# Ribulose 1,5-bisphosphate

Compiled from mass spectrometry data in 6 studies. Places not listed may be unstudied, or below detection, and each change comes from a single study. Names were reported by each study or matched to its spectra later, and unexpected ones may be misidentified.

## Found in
- cultured cells (Synechococcus elongatus); 5 studies
- IMR-90 cells (Homo sapiens); 1 study
- cultured cells (Synechococcus sp. PCC 7002); 1 study